PF3D7_0815500 (Uncharacterized protein) in Plasmodium falciparum [Q8IAZ2]

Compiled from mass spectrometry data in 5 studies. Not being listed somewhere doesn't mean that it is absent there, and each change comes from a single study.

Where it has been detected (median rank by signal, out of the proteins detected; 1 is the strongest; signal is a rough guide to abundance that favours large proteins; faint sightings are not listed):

  cultured cells (Plasmodium falciparum with Homo sapiens) | #1400 of 2500 (1 study)
  asexual blood stage (Plasmodium falciparum with Homo sapiens) | #2300 of 5900 (1 study)
  cultured cells | #2200 of 3800 (2 studies, 1800 to 2600)
  gametocytes | #2600 of 4300 (1 study)

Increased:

  GID2 knockout vs wild type, in Plasmodium falciparum parasites in cultured human red blood cells, whole cell lysate: 1.6x (n=5)
  GD1 knockout vs wild type, day 5, in Plasmodium falciparum gametocytes in cultured human red blood cells: 1.8x (n=5)

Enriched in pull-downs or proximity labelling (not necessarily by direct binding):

  rapalog vs no rapalog (N-terminal miniTurbo), in streptavidin pull-downs from asynchronous blood-stage Plasmodium falciparum parasites with endogenously tagged AP4 mu subunit and N-terminally fused miniTurbo: 3.7x (n=2)